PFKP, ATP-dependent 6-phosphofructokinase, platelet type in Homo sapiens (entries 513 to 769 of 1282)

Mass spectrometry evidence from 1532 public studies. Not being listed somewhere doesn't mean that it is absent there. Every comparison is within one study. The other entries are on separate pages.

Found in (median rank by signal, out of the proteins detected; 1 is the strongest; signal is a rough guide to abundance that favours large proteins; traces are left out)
* SCC61 cells — rank 520 of 3300 (1 study)
* NCH82 cells — rank 460 of 2600 (1 study)
* cerebral organoids — rank 670 of 5400 (9 studies, middle half 520 to 790)
* SW1463 cells — rank 850 of 8600 (1 study)
* frontal cortex — rank 540 of 3500 (6 studies, 120 to 810)
* NUGC cells — rank 440 of 2200 (1 study)
* Ewing sarcoma xenograft tumors (Homo sapiens with Mus musculus) — rank 700 of 5600 (1 study)
* inner annulus fibrosus — rank 290 of 970 (1 study)
* H1944 cells — rank 480 of 2700 (1 study)
* astrocytes (Homo sapiens with Human immunodeficiency virus 1 with Severe acute respiratory syndrome coronavirus 2) — rank 700 of 5600 (1 study)
* HCC1937 cells — rank 600 of 4100 (1 study)
* DAOY cells — rank 720 of 5900 (2 studies, 430 to 1000)
* amniotic fluid cells — rank 490 of 2700 (1 study)
* QBI-293 cells — rank 780 of 7000 (1 study)
* NCI-H23 cells — rank 690 of 5400 (2 studies, 390 to 1000)
* pleura — rank 700 of 5500 (1 study)
* sonicate fluid — rank 500 of 2700 (1 study)
* occipital artery — rank 610 of 4200 (1 study)
* urinary bladder — rank 530 of 3100 (2 studies, 520 to 530)
* iPSC-derived neural stem cells (Homo sapiens with Zika virus) — rank 370 of 1500 (1 study)
* RT-112 cells — rank 480 of 2600 (2 studies, 220 to 740)
* jejunal mucosa — rank 770 of 6400 (1 study)
* DLD-1 cells — rank 590 of 3800 (9 studies, middle half 450 to 650)
* KMS-34 cells — rank 660 of 4700 (1 study)
* A375R cells — rank 720 of 5600 (1 study)
* glioblastoma stem cells — rank 520 of 2900 (2 studies, 170 to 870)
* SK-N-BE(2) cells (Homo sapiens with Human alphaherpesvirus 3) — rank 720 of 5600 (1 study)
* upper respiratory tract swabs (Homo sapiens with Severe acute respiratory syndrome coronavirus 2) — rank 340 of 1200 (1 study)
* nucleus pulposus — rank 280 of 830 (1 study)
* induced pluripotent stem cells — rank 810 of 7000 (20 studies, middle half 460 to 1000)
* SD-1 cells — rank 730 of 5700 (1 study)
* NP/inner annulus fibrosus — rank 310 of 990 (1 study)
* diffuse intrinsic pontine glioma cells — rank 500 of 2600 (1 study)
* prostate tumor xenograft — rank 380 of 1500 (1 study)
* epidermal keratinocytes — rank 540 of 2900 (3 studies, 410 to 990)
* NB1 cells — rank 900 of 8300 (2 studies, 650 to 1200)
* adipocytes — rank 610 of 3700 (2 studies, 510 to 710)
* RPMI-8226 cells — rank 700 of 4900 (3 studies, 330 to 790)
* H1688 cells — rank 470 of 2200 (1 study)
* TT cells — rank 910 of 8100 (1 study)
* HPDE cells — rank 520 of 2500 (1 study)
* HFF-1 cells — rank 710 of 4700 (4 studies, 400 to 890)
* alveolar type 2 epithelial cells — rank 530 of 2600 (1 study)
* head and neck squamous cell carcinoma tumor — rank 1000 of 9200 (1 study)
* myocardium — rank 560 of 2800 (1 study)
* myotubes — rank 530 of 2500 (3 studies, 200 to 700)
* intervertebral disc — rank 390 of 1400 (1 study)
* PNT1A cells — rank 770 of 5300 (1 study)
* HMC3 cells — rank 960 of 8100 (2 studies, 340 to 1600)
* HFFF2 cells — rank 880 of 6700 (1 study)
* embryonic stem cells — rank 900 of 7100 (6 studies, 700 to 1800)
* BeWo b30 cells — rank 680 of 4000 (1 study)
* RD cells — rank 950 of 7700 (2 studies, 770 to 1100)
* OCI-AML3 cells — rank 720 of 4300 (3 studies, 670 to 2100)
* liver metastasis — rank 920 of 7000 (1 study)
* hepatocyte-like cells — rank 630 of 3300 (1 study)
* SQ20B cells — rank 620 of 3200 (1 study)
* colorectal tumor — rank 700 of 4000 (5 studies, 470 to 1100)
* 3D intestinal model — rank 360 of 1100 (1 study)
* leukemic stem/progenitor cells — rank 980 of 7800 (1 study)
* peripheral blood leukemia cells — rank 840 of 5600 (3 studies, 700 to 980)
* stem cell-derived cerebral organoids — rank 840 of 5600 (1 study)
* decidua — rank 490 of 1900 (1 study)
* MOLM-13 cells — rank 790 of 4800 (4 studies, 250 to 920)
* patient-derived tumoroids — rank 930 of 6600 (1 study)
* MKL-1 cells (Homo sapiens with Merkel cell polyomavirus) — rank 710 of 3900 (1 study)
* RS4;11 cells — rank 870 of 5800 (1 study)
* HCC38 cells — rank 360 of 960 (1 study)
* CD34+ bone marrow cells — rank 730 of 4100 (1 study)
* colon mucosa — rank 700 of 3700 (4 studies, 480 to 1000)
* thoracic aorta — rank 950 of 6800 (1 study)
* SK-N-SH cells (Homo sapiens with West Nile virus) — rank 650 of 3200 (1 study)
* brainstem organoids — rank 630 of 3000 (1 study)
* mobilized peripheral blood CD34+ cells — rank 1100 of 8300 (1 study)
* SW480 cells — rank 930 of 6500 (9 studies, middle half 540 to 1200)
* adipose-derived stem cells — rank 640 of 3100 (1 study)
* Hep3B2.1-7 cells — rank 940 of 6600 (1 study)
* medulla oblongata — rank 630 of 2900 (1 study)
* K562 cells — rank 900 of 5900 (24 studies, middle half 580 to 1300)
* hTERT-BJ-5ta fibroblasts — rank 570 of 2300 (1 study)
* epithelial cells — rank 630 of 2900 (1 study)
* pancreatic duct-like organoids — rank 850 of 5200 (2 studies, 820 to 890)
* pancreatic islets — rank 810 of 4700 (3 studies, 570 to 1700)
* pancreatic tumor stroma — rank 520 of 1900 (1 study)
* SK-N-SH cells (Homo sapiens with Japanese encephalitis virus) — rank 680 of 3200 (1 study)
* EBC-1 cells — rank 850 of 5000 (2 studies, 710 to 980)
* trigeminal ganglion — rank 570 of 2300 (1 study)
* brain capillary — rank 240 of 390 (1 study)
* iPSC-derived dopaminergic neurons — rank 1100 of 8800 (1 study)
* monocyte-derived macrophages — rank 800 of 4300 (9 studies, middle half 760 to 1200)
* D283 Med cells — rank 1200 of 9600 (1 study)
* high-grade glioma — rank 710 of 3500 (2 studies, 690 to 740)
* iPSC-derived cardiomyocyte differentiation culture — rank 800 of 4400 (1 study)
* colon goblet cells — rank 1000 of 6800 (1 study)
* BPH1 cells — rank 490 of 1600 (1 study)
* vertebral bone — rank 230 of 360 (1 study)
* tumor-associated macrophages — rank 850 of 4700 (2 studies, 170 to 1500)
* oral squamous cell carcinoma — rank 840 of 4600 (1 study)
* HL-60 cells — rank 770 of 3800 (5 studies, 470 to 1200)
* H1975 cells — rank 690 of 3000 (1 study)
* blastocyst — rank 950 of 5800 (1 study)
* U2OS cells — rank 910 of 5200 (18 studies, middle half 530 to 1300)
* esophagus — rank 670 of 2800 (6 studies, 310 to 1500)
* blood — rank 740 of 3400 (1 study)
* regulatory T cells — rank 700 of 3100 (1 study)
* carotid atherosclerotic plaque — rank 700 of 3000 (2 studies, 420 to 980)
* LNCaP AI cells — rank 1000 of 6700 (1 study)
* Expi293F cells — rank 750 of 3400 (1 study)
* CuFi-5 cells — rank 780 of 3700 (1 study)
* ileum — rank 770 of 3500 (1 study)
* colon — rank 850 of 4300 (9 studies, middle half 600 to 960)
* kidney cortex — rank 720 of 3100 (3 studies, 600 to 980)
* endometrial stromal cells — rank 460 of 1300 (1 study)
* CHP-212 cells — rank 570 of 1900 (1 study)
* lens — rank 390 of 880 (2 studies, 290 to 480)
* midbrain organoids — rank 870 of 4400 (2 studies, 160 to 1600)
* visceral adipose tissue — rank 650 of 2500 (1 study)
* Huh7 cells — rank 1100 of 7200 (7 studies, 380 to 4200)
* NB4 cells — rank 920 of 4900 (2 studies, 680 to 1200)
* testicular peritubular cells — rank 670 of 2600 (2 studies, 650 to 690)
* CHME3 cells — rank 820 of 3800 (1 study)
* IMR-32 cells — rank 750 of 3200 (1 study)
* transplanted colon organoids — rank 910 of 4700 (1 study)
* patient-derived glioblastoma cells — rank 850 of 4100 (1 study)
* iPSC-derived neural cells — rank 1200 of 8300 (1 study)
* bone marrow leukemic blasts — rank 620 of 2200 (1 study)
* iPSC-derived macrophages — rank 900 of 4500 (4 studies, 500 to 1200)
* chronic lymphocytic leukemia cells — rank 840 of 3800 (3 studies, 330 to 1300)
* breast tumor — rank 870 of 4100 (7 studies, 130 to 2800)
* mammary epithelial and breast cancer cell lines — rank 890 of 4300 (1 study)
* acute myeloid leukemia cells — rank 890 of 4300 (1 study)
* lymph node — rank 610 of 2000 (1 study)
* BE(2)-C cells — rank 1000 of 5400 (2 studies, 840 to 1200)
* hepatic progenitor cells — rank 800 of 3400 (1 study)
* mitral valve — rank 750 of 3000 (1 study)
* kidney tubulointerstitium — rank 1100 of 6800 (1 study)
* cytotrophoblast progenitor cells — rank 750 of 2900 (1 study)
* CaOV3 cells — rank 990 of 5000 (1 study)
* naive T cells — rank 1000 of 5400 (1 study)
* bile duct — rank 950 of 4600 (1 study)
* prostate tumor orthograft (Homo sapiens with Mus musculus) — rank 760 of 3000 (1 study)
* melanoma — rank 1200 of 7300 (3 studies, 760 to 1700)
* neural retina — rank 400 of 810 (1 study)
* iPSC-derived midbrain dopaminergic neurons — rank 1200 of 6800 (2 studies, 370 to 1900)
* appendix — rank 630 of 2000 (1 study)
* MDA-MB-436 cells — rank 570 of 1600 (1 study)
* naive pluripotent stem cells — rank 940 of 4300 (1 study)
* HEK293T cells — rank 1000 of 5300 (46 studies, middle half 700 to 1400)
* SK-N-SH cells — rank 830 of 3300 (1 study)
* carotid artery — rank 670 of 2200 (1 study)
* ocular surface — rank 580 of 1600 (1 study)
* seminal vesicle — rank 620 of 1800 (1 study)
* CHLA-266 cells — rank 760 of 2700 (1 study)
* dermis — rank 730 of 2500 (2 studies, 650 to 820)
* cultured adipocytes — rank 1100 of 6000 (1 study)
* peripheral blood leukocytes — rank 940 of 4100 (1 study)
* subplate — rank 430 of 830 (1 study)
* neural stem cells — rank 1400 of 8400 (2 studies, 1100 to 1700)
* HCA2 fibroblasts — rank 670 of 2000 (1 study)
* peripheral blood AML blasts — rank 1100 of 5500 (1 study)
* HEK293T cells (Homo sapiens with Severe acute respiratory syndrome coronavirus 2) — rank 1100 of 5200 (1 study)
* HFF-1 cells (Homo sapiens with Monkeypox virus) — rank 840 of 3000 (1 study)
* monocytes (Homo sapiens with Zika virus) — rank 810 of 2800 (1 study)
* cancer cell lines — rank 1300 of 6900 (2 studies, 290 to 2300)
* HK-2 cells — rank 1000 of 4600 (2 studies, 710 to 1400)
* macrophages — rank 920 of 3600 (2 studies, 710 to 1100)
* MCF7-TR cells — rank 550 of 1300 (1 study)
* HGEK-16 gingival keratinocytes (Homo sapiens with Aggregatibacter actinomycetemcomitans) — rank 890 of 3300 (1 study)
* HGEK-16 gingival keratinocytes (Homo sapiens with Aggregatibacter aphrophilus) — rank 890 of 3300 (1 study)
* sural nerve — rank 470 of 920 (1 study)
* air-liquid interface bronchial epithelial cultures (Homo sapiens with Rhinovirus C) — rank 680 of 1900 (1 study)
* skin mast cells — rank 840 of 2900 (1 study)
* tear fluid — rank 810 of 2700 (6 studies, 390 to 940)
* SKM-1 cells — rank 1200 of 6000 (1 study)
* tumor interstitial fluid — rank 740 of 2200 (1 study)
* SK-N-BE(2)-C cells — rank 1100 of 4700 (1 study)
* uterine fluid — rank 770 of 2400 (1 study)
* striatum — rank 460 of 840 (1 study)
* skin — rank 920 of 3400 (11 studies, middle half 840 to 1000)
* 2102Ep cells — rank 890 of 3200 (1 study)
* H460 cells — rank 1100 of 4800 (2 studies, 980 to 1200)
* placenta — rank 640 of 1600 (1 study)
* KURAMOCHI cells — rank 1100 of 5100 (1 study)
* breast cell lines — rank 780 of 2300 (1 study)
* thymus — rank 890 of 3100 (1 study)
* iPSC-derived neurons — rank 1300 of 6800 (6 studies, 980 to 1700)
* iPSC-derived neural stem cells (Homo sapiens with Dengue virus) — rank 630 of 1500 (1 study)
* PLB-985 cells — rank 1300 of 5900 (1 study)
* adipose tissue mast cells — rank 890 of 3000 (1 study)
* cerebellar white matter — rank 490 of 890 (1 study)
* differentiated neurons — rank 940 of 3200 (1 study)
* induced neurons — rank 1300 of 5900 (5 studies, 630 to 1900)
* pancreatic β-like cell spheroids — rank 810 of 2400 (1 study)
* HGEK-16 gingival keratinocytes (Homo sapiens with Aggregatibacter aphrophilus with Aggregatibacter actinomycetemcomitans) — rank 960 of 3300 (1 study)
* medulloblastoma tumor — rank 1500 of 8300 (1 study)
* PEO1 cells — rank 1300 of 6300 (1 study)
* OMM2.5 cells — rank 970 of 3400 (1 study)
* CD3+ T cells — rank 930 of 3100 (1 study)
* intracellular in epithelial cells (Pseudomonas aeruginosa with Homo sapiens) — rank 1100 of 4200 (1 study)
* LNCaP cells — rank 1200 of 5000 (8 studies, middle half 900 to 1300)
* differentiated neural progenitor cells — rank 1300 of 5900 (1 study)
* Merkel cell carcinoma xenograft tumor (Homo sapiens with Mus musculus) — rank 1800 of 11000 (1 study)
* iPSC-derived neural stem cells — rank 660 of 1500 (1 study)
* brown adipocytes — rank 950 of 3100 (1 study)
* honeycomb cyst airway — rank 1000 of 3500 (1 study)
* IGROV1 cells — rank 1200 of 5200 (1 study)
* MKN45 cells — rank 860 of 2400 (1 study)
* OVCAR-3 cells — rank 1600 of 8700 (2 studies, 1000 to 2200)
* conventional CD4+ T cells — rank 960 of 3000 (1 study)
* endometrium — rank 1100 of 4000 (1 study)
* brain organoids (Homo sapiens with Oropouche virus) — rank 1300 of 5200 (1 study)
* intestine — rank 860 of 2400 (2 studies, 710 to 1000)
* prostate — rank 900 of 2500 (4 studies, 320 to 2600)
* mural thrombus — rank 740 of 1700 (1 study)
* breast — rank 1200 of 4200 (4 studies, 700 to 1800)
* C-33 A cells — rank 660 of 1400 (1 study)
* prostate cancer cells — rank 1500 of 7100 (3 studies, 450 to 2100)
* HD-MB03 cells — rank 1200 of 4300 (2 studies, 860 to 1500)
* iPSC-derived neuronal cells — rank 1600 of 7600 (1 study)
* cerebellar cortex — rank 610 of 1100 (2 studies, 540 to 680)
* ileal surface epithelium — rank 590 of 1100 (1 study)
* germinal vesicle oocytes — rank 1400 of 6000 (1 study)
* HGEK-16 gingival keratinocytes — rank 1000 of 3100 (1 study)
* LN-18 cells — rank 870 of 2300 (1 study)
* skin dermal-epidermal junction — rank 560 of 920 (1 study)
* ascending colon — rank 880 of 2300 (1 study)
* esophageal epithelium — rank 930 of 2500 (1 study)
* olfactory mucosa — rank 1100 of 3300 (1 study)
* fibroblastic foci — rank 970 of 2700 (1 study)
* exocrine pancreas parenchyma — rank 920 of 2500 (1 study)
* naive B cells — rank 1100 of 3300 (2 studies)
* epidermis — rank 850 of 2100 (4 studies, 440 to 1300)
* thyroid — rank 830 of 1900 (3 studies, 190 to 1100)
* lung adenocarcinoma cells — rank 1600 of 7100 (2 studies, 1100 to 2100)
* adrenal medulla — rank 940 of 2400 (1 study)
* ovary — rank 1100 of 3600 (2 studies, 1100 to 1200)
* ERα-CALUX cells — rank 1300 of 4700 (1 study)
* iPSC-derived skeletal muscle cells — rank 660 of 1200 (1 study)
* VM-Cub-1 cells — rank 950 of 2400 (1 study)
* colorectal adenoma — rank 1400 of 5200 (2 studies, 1200 to 1600)
* VCaP cells — rank 1600 of 6300 (2 studies)
* meninges — rank 1000 of 2800 (2 studies, 230 to 1900)
* primary hepatocytes — rank 800 of 1600 (1 study)
* iPSC-derived podocytes — rank 1200 of 3400 (1 study)
* kidney — rank 1200 of 3600 (6 studies, 710 to 1500)
* LS174T cells — rank 1400 of 4700 (2 studies, 630 to 2100)
* hESC-derived organoids — rank 1700 of 7200 (1 study)
* bone marrow plasma cells — rank 1600 of 5900 (1 study)
* RH36 cells — rank 1300 of 4300 (1 study)
* lung — rank 1200 of 3400 (9 studies, middle half 550 to 1500)
* B cells — rank 1100 of 2900 (3 studies, 670 to 1800)
* 2-cell embryo — rank 1600 of 6100 (1 study)
* stratum corneum — rank 1200 of 3500 (1 study)
* gastric tumor stroma — rank 810 of 1500 (1 study)
* MM6 cells — rank 1600 of 5900 (1 study)
* nasal secretions — rank 770 of 1400 (1 study)
* cortical neurons — rank 970 of 2200 (1 study)